Wasf2 (Wiskott-Aldrich syndrome protein family member), Rattus norvegicus [Q5FWU0]

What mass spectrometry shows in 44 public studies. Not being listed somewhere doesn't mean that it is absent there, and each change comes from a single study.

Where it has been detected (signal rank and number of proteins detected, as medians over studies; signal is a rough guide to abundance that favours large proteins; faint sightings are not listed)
NR8383 cells	no. 980 of 6000 (1 study)
glomerulus	no. 1400 of 6200 (1 study)
lung	no. 1600 of 7600 (2 studies, 910 to 2200)
submandibular gland	no. 1300 of 4700 (1 study)
spinal cord	no. 1600 of 6700 (2 studies, 1200 to 2000)
kidney	no. 2000 of 7300 (3 studies, 1800 to 2000)
cardiac fibroblasts	no. 1300 of 2800 (1 study)
kidney tubules	no. 1900 of 5900 (1 study)
trigeminal ganglion	no. 1700 of 4800 (1 study)
primitive heart tube	no. 2100 of 7100 (1 study)
bone marrow mesenchymal stromal cells	no. 2200 of 7300 (1 study)
heart primordium	no. 2200 of 7200 (1 study)
thymus	no. 1700 of 3800 (1 study)
astrocytes	no. 1700 of 3700 (1 study)
cardiomyocytes	no. 1800 of 4000 (3 studies, 1700 to 3000)
ovary	no. 1400 of 2300 (1 study)
prostate	no. 1700 of 3900 (1 study)
skeletal muscle	no. 2000 of 3400 (1 study)
liver	no. 2600 of 5900 (2 studies, 2000 to 3200)
heart left ventricle	no. 2100 of 3400 (1 study)
heart	no. 2600 of 4600 (5 studies, 2200 to 3000)
INS-1 cells	no. 2700 of 5000 (1 study)
Sertoli cells	no. 2500 of 4400 (1 study)
R28 cells	no. 2500 of 4200 (1 study)
PC12 cells	no. 2400 of 3900 (1 study)
testis	no. 2900 of 5600 (1 study)
hippocampus	no. 3000 of 5600 (5 studies, 2700 to 4200)
left atrium	no. 3000 of 5600 (1 study)
left ventricle	no. 3000 of 5400 (1 study)
right ventricle	no. 3000 of 5300 (1 study)
right atrium	no. 3100 of 5700 (1 study)
neurointermediate lobe of pituitary	no. 3600 of 7400 (2 studies, 3400 to 3800)
atrial cardiomyocytes	no. 2800 of 4400 (1 study)
frontal cortex	no. 3700 of 6700 (1 study)
INS-1E cells	no. 5400 of 10000 (1 study)

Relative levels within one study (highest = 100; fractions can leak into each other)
lung 100, kidney 46, skeletal muscle 32, testis 21
fractions of INS-1E cells: cytoplasm 100, whole 35, membranes 31, nucleus 9

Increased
angiotumoroid (tumor cells plus microvascular fragments) vs tumor cell spheroid, in angiotumoroids of primary rat breast tumor cells co-cultured with adipose-derived microvascular fragments in low-attachment culture vs spheroids of primary rat breast tumor cells grown in low-attachment culture: 1.8-fold (n=4)
4 h after 13.5 min ischemia-reperfusion vs early time point, without preconditioning, in left ventricular myocardium of adult male Sprague-Dawley rats: 1.5-fold (n=8)
NHE6 knockout vs wild type, in hippocampus of 8.5-month-old male rats: 1.4-fold (n=7)
Tbx18 transduction vs GFP transduction, in neonatal rat ventricular myocytes in culture: 1.4-fold (n=5)

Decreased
3 days of differentiation vs undifferentiated myoblasts, in membrane-enriched fraction of rat L6 myoblast cell line differentiated into myotubes: 1.5-fold (n=3)
7-day myotubes vs undifferentiated myoblasts, in membrane-enriched fraction of rat L6 myoblast cell line differentiated into myotubes: 1.9-fold (n=3)

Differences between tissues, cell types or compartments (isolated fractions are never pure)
cardiac fibroblasts vs cardiomyocytes, in Rattus norvegicus: 1.8-fold higher (n=3)
cytoplasm vs total lysate, in Rattus norvegicus INS-1E cells: 2-fold higher (n=3)
lung vs kidney, in Rattus norvegicus: 2-fold higher (n=4)
testis vs kidney, in Rattus norvegicus: 2.1-fold lower (n=4)